Title: Homo sapiens Inhibitor of nuclear factor kappa-B kinase subunit alpha (CHUK) (entries 1 to 176 of 353)

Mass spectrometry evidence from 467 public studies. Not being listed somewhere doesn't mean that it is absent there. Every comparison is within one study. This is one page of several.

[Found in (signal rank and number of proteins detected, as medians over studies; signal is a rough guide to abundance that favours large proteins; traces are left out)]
soleus muscle [rank 730 of 5800 (1 study)]
143B cells [rank 720 of 4500 (1 study)]
blastocyst [rank 1000 of 5800 (1 study)]
THP-1 macrophages (Homo sapiens with Vaccinia virus) [rank 1500 of 7200 (1 study)]
heart left ventricle [rank 1400 of 5500 (1 study)]
RC-K8 cells [rank 1800 of 7800 (1 study)]
urothelial cells [rank 1900 of 7500 (1 study)]
Huh7 cells (Homo sapiens with MERS coronavirus) [rank 1800 of 6900 (1 study)]
urothelial cells (Homo sapiens with BK polyomavirus) [rank 2000 of 7500 (1 study)]
SNU-C5 cells (Homo sapiens with Escherichia coli) [rank 2200 of 9100 (1 study)]
COR-L24 cells [rank 2200 of 8500 (1 study)]
GP2d cells [rank 1900 of 6200 (1 study)]
TIG-3 cells [rank 2000 of 6700 (1 study)]
D283 Med cells [rank 2300 of 9600 (1 study)]
TEX cells [rank 2000 of 6800 (1 study)]
renal proximal tubular epithelial cells (Homo sapiens with BK polyomavirus) [rank 2100 of 7500 (1 study)]
SNU-C5 cells [rank 2200 of 8000 (1 study)]
MDA-MB-231-LM2 cells [rank 1900 of 5600 (1 study)]
renal proximal tubular epithelial cells [rank 2200 of 7500 (1 study)]
MEL202 R625G-DEG cells [rank 2300 of 7900 (1 study)]
NALM-6 cells [rank 2300 of 8100 (1 study)]
colorectal cancer organoids [rank 2100 of 6200 (1 study)]
T2 cells [rank 1900 of 4700 (1 study)]
lymphoma cell lines [rank 2600 of 9100 (1 study)]
glioblastoma cells [rank 2600 of 8700 (2 studies, 2400 to 2900)]
A673 cells [rank 2200 of 6300 (1 study)]
foreskin fibroblasts [rank 2700 of 9000 (1 study)]
A549 cells (Homo sapiens with Simian adenovirus Y25 with Severe acute respiratory syndrome coronavirus 2) [rank 2300 of 6400 (1 study)]
platelets [rank 1700 of 3500 (3 studies, 1500 to 2400)]
HT-1080 cells [rank 2600 of 8200 (3 studies, 2300 to 4400)]
T-ALL cells [rank 2500 of 7500 (1 study)]
LS180 cells [rank 3000 of 11000 (1 study)]
sperm [rank 2400 of 6800 (2 studies, 1600 to 3200)]
293T cells (Homo sapiens with Severe acute respiratory syndrome coronavirus 2) [rank 2600 of 7600 (1 study)]
293T cells [rank 2600 of 7600 (1 study)]
Ramos cells [rank 2400 of 6600 (3 studies, 1200 to 4300)]
ovarian clear cell carcinoma cells [rank 2300 of 6100 (1 study)]
osteosarcoma cells [rank 2500 of 7100 (1 study)]
K029A cells [rank 2400 of 6600 (1 study)]
Huh7 cells (Homo sapiens with Severe acute respiratory syndrome coronavirus 2) [rank 2600 of 7600 (1 study)]
OV81.2 cells [rank 2600 of 7200 (1 study)]
RPE1 cells [rank 2200 of 5100 (2 studies, 1500 to 2900)]
PSN1 cells [rank 2900 of 8900 (1 study)]
blood neutrophils [rank 2000 of 4100 (7 studies, 750 to 2600)]
HCT116 cells [rank 2500 of 6100 (22 studies, middle half 2100 to 3000)]
U1 cells (Homo sapiens with Human immunodeficiency virus 1) [rank 2500 of 6400 (1 study)]
giant cell tumor of bone cells [rank 2700 of 7000 (1 study)]
HFFF-TERT fibroblasts (Homo sapiens with Vaccinia virus) [rank 2700 of 6900 (2 studies, 2400 to 2900)]
TT cells [rank 2900 of 8100 (1 study)]
HMy2.C1R cells [rank 2800 of 7700 (1 study)]
liver [rank 2600 of 6300 (2 studies, 1300 to 3800)]
NB1 cells [rank 3000 of 8300 (2 studies, 2900 to 3000)]
HT-29 cells [rank 3100 of 9100 (3 studies, 2900 to 3300)]
NCI-H1568 cells [rank 2800 of 7200 (1 study)]
MRC-5 cells (Homo sapiens with Simian adenovirus Y25 with Severe acute respiratory syndrome coronavirus 2) [rank 2500 of 5900 (1 study)]
Jurkat cells [rank 2700 of 6700 (12 studies, middle half 2300 to 2800)]
HFFF2 cells [rank 2700 of 6700 (1 study)]
HFFF-TERT fibroblasts [rank 2700 of 6900 (2 studies, 2500 to 3000)]
LS1034 cells [rank 2900 of 7900 (1 study)]
white matter [rank 2700 of 6900 (1 study)]
Mast97 cells [rank 3100 of 8700 (1 study)]
PEO1 cells [rank 2600 of 6300 (1 study)]
bone marrow mesenchymal stem cells [rank 2800 of 7100 (1 study)]
hTERT RPE-1 cells [rank 3000 of 7800 (2 studies, 2500 to 3400)]
MM.1S cells [rank 2900 of 7600 (2 studies, 1900 to 4000)]
OCI-AML2 cells [rank 1800 of 2700 (1 study)]
melanoma cells [rank 2900 of 7400 (1 study)]
MRC-5 cells [rank 2600 of 5900 (1 study)]
monocyte-derived macrophages [rank 2600 of 5800 (5 studies, 2200 to 4100)]
Huh7 cells [rank 3000 of 7900 (6 studies, 530 to 3800)]
HFFF2 cells (Homo sapiens with Human betaherpesvirus 5) [rank 2800 of 6800 (1 study)]
osteoblasts [rank 2900 of 7100 (1 study)]
SK-MEL-28 cells [rank 3500 of 11000 (1 study)]
SUM159PT cells [rank 2700 of 6000 (4 studies, 2300 to 3500)]
organotypic epidermis [rank 2900 of 6700 (1 study)]
SNU-423 cells [rank 2800 of 6600 (1 study)]
A375 cells [rank 2800 of 6200 (9 studies, middle half 2000 to 3400)]
1321N1 cells [rank 3700 of 11000 (1 study)]
mesangial cells [rank 2900 of 6800 (1 study)]
U937 cells [rank 2800 of 6400 (3 studies, 2500 to 3600)]
cervical squamous cell carcinoma cells [rank 2800 of 6300 (1 study)]
SK-BR-3 cells [rank 2700 of 5600 (1 study)]
MOLM-13 cells [rank 2900 of 6600 (2 studies, 2600 to 3200)]
low-grade serous ovarian cancer cells [rank 2100 of 3400 (1 study)]
HEK293T cells [rank 2900 of 6400 (25 studies, middle half 2100 to 3600)]
U2OS cells [rank 3100 of 7500 (8 studies, middle half 2900 to 4200)]
hCMEC/D3 cells [rank 2700 of 5500 (2 studies, 120 to 5200)]
KCNR cells [rank 3300 of 8700 (1 study)]
K562 cells [rank 3000 of 7000 (16 studies, middle half 2200 to 3600)]
kidney cortex [rank 2800 of 6200 (1 study)]
Ishikawa cells [rank 2600 of 5400 (2 studies, 1400 to 3900)]
BT-474 cells [rank 2800 of 6100 (3 studies, 1900 to 3300)]
mature monocyte-derived dendritic cells [rank 2200 of 3800 (1 study)]
BT-549 cells [rank 3100 of 7000 (3 studies, 2600 to 3100)]
A2780 cells [rank 3200 of 7600 (2 studies, 3100 to 3200)]
mature monocyte-derived dendritic cells (Homo sapiens with human herpesvirus 1) [rank 2300 of 3800 (1 study)]
PNT1A cells [rank 2700 of 5300 (1 study)]
neutrophils [rank 2400 of 4100 (2 studies, 2200 to 2600)]
cultured breast cell line [rank 3100 of 6900 (1 study)]
iPSC-derived dopaminergic neurons [rank 3600 of 8800 (1 study)]
T47D cells [rank 2900 of 5700 (4 studies, 1600 to 3100)]
KM12 cells [rank 2800 of 5500 (2 studies, 2400 to 3300)]
JJN-3 cells [rank 3500 of 8400 (1 study)]
Huh7 cells (Homo sapiens with SARS coronavirus) [rank 3100 of 6500 (1 study)]
MDA-MB-231 cells [rank 2900 of 5700 (15 studies, middle half 2500 to 3300)]
HEK293 cells [rank 3300 of 7200 (25 studies, middle half 2600 to 3900)]
MAST109 cells [rank 3600 of 8700 (1 study)]
peripheral blood mononuclear cells [rank 3000 of 6100 (4 studies, 2400 to 3700)]
OVCAR-3 cells [rank 3600 of 8700 (2 studies, 2600 to 4600)]
kidney tubulointerstitium [rank 3200 of 6800 (1 study)]
NCI-H2030 cells [rank 3100 of 6200 (1 study)]
SH-SY5Y cells [rank 3600 of 8400 (9 studies, middle half 3000 to 3700)]
HEK293A cells [rank 2600 of 4400 (1 study)]
Flp-In 293 cells [rank 3400 of 7700 (1 study)]
SEM cells [rank 3600 of 8100 (1 study)]
22Rv1 cells [rank 3000 of 6000 (5 studies, 2500 to 4200)]
MOLT-4 cells [rank 3000 of 5600 (2 studies, 2900 to 3000)]
vertebra bone marrow [rank 2900 of 5400 (1 study)]
HFFF-TERT fibroblasts (Homo sapiens with Human betaherpesvirus 5) [rank 3500 of 7800 (1 study)]
KARPAS-45 cells [rank 2300 of 3400 (1 study)]
synovial membrane [rank 3300 of 7000 (1 study)]
coronary artery smooth muscle cells [rank 2500 of 4000 (1 study)]
embryoid bodies [rank 3900 of 9500 (1 study)]
Panc-1 cells [rank 3300 of 6600 (5 studies, 1100 to 4800)]
NCI-H929 cells [rank 3700 of 8500 (1 study)]
pleura [rank 3000 of 5500 (1 study)]
DLD-1 cells [rank 3600 of 7800 (4 studies, 2900 to 4100)]
Flp-In T-REx 293 cells [rank 3700 of 8300 (1 study)]
HFFF-TERT fibroblasts (Homo sapiens with human cytomegalovirus) [rank 3500 of 7300 (1 study)]
Hs 578T cells [rank 3000 of 5500 (1 study)]
monocyte-derived mature dendritic cells (Homo sapiens with Human alphaherpesvirus 1) [rank 2600 of 3900 (1 study)]
OVCAR-8 cells [rank 3400 of 6600 (1 study)]
microglia [rank 3500 of 7200 (1 study)]
lentoid bodies [rank 3800 of 8700 (1 study)]
liver spheroids [rank 3200 of 5900 (1 study)]
SW1463 cells [rank 3800 of 8600 (1 study)]
colon cancer cells [rank 3300 of 6100 (1 study)]
HL-60 cells [rank 3100 of 5500 (4 studies, 2000 to 3700)]
MDA-MB-468 cells [rank 3400 of 6700 (3 studies, 2000 to 3500)]
GSC456 glioblastoma stem cells [rank 3500 of 7000 (1 study)]
pancreatic duct-like organoids [rank 2600 of 3900 (1 study)]
THP-1 cells [rank 3000 of 5100 (5 studies, 2300 to 3300)]
monocyte-derived mature dendritic cells [rank 2600 of 3900 (1 study)]
iPSC-derived retinal pigment epithelium [rank 3600 of 7600 (1 study)]
A549-hACE2 cells (Homo sapiens with Severe acute respiratory syndrome coronavirus 2) [rank 3500 of 6700 (1 study)]
umbilical vein endothelial cells [rank 3300 of 6300 (2 studies, 2200 to 4500)]
induced neurons [rank 3700 of 7600 (3 studies, 3600 to 3700)]
Panc 10.05 cells [rank 3100 of 5500 (1 study)]
prostate cancer cells [rank 4200 of 9600 (1 study)]
HMC3 cells [rank 3800 of 8200 (1 study)]
macrophages [rank 2700 of 3900 (1 study)]
A549 cells (Homo sapiens with Influenza A virus) [rank 4000 of 8800 (2 studies, 3500 to 4500)]
MCF-7 cells [rank 3700 of 7400 (13 studies, middle half 3000 to 4700)]
A549 cells (Homo sapiens with Influenza B virus) [rank 3100 of 5300 (1 study)]
HepG2 cells [rank 3800 of 8000 (10 studies, middle half 3300 to 4800)]
iPSC-derived endothelial cells [rank 3500 of 6700 (1 study)]
hippocampus [rank 3100 of 5000 (2 studies, 3000 to 3100)]
HCCLM3 cells [rank 3300 of 5800 (1 study)]
A549-hACE2 cells [rank 3500 of 6700 (1 study)]
T cells [rank 3000 of 4800 (4 studies, 1500 to 3200)]
T-REx-293 cells [rank 3700 of 7100 (2 studies, 3300 to 4100)]
MelJuSo cells [rank 3500 of 6700 (1 study)]
pelvis bone marrow [rank 3200 of 5500 (1 study)]
ARPE-19 cells [rank 4000 of 8300 (1 study)]
SaOS-2 cells [rank 3700 of 7000 (1 study)]
DU145 cells [rank 3500 of 6200 (2 studies, 2700 to 4200)]
cerebral cortex [rank 3200 of 5500 (1 study)]
KM12SM cells [rank 3600 of 6700 (1 study)]
MCF10A cells [rank 3800 of 7300 (4 studies, 2200 to 4600)]
THP-1 cells (Homo sapiens with Semliki Forest virus) [rank 3100 of 4900 (1 study)]
SK-N-BE(2) cells [rank 3600 of 6800 (2 studies)]
THP-1 macrophages [rank 3300 of 5500 (3 studies, 1500 to 3800)]
MEG-01 cells [rank 3800 of 7300 (2 studies, 3000 to 4600)]
CD4+CCR6+ T cells [rank 3100 of 5000 (1 study)]
SK-MEL-147 cells [rank 4000 of 8000 (1 study)]
DAOY cells [rank 3400 of 5900 (2 studies, 3100 to 3700)]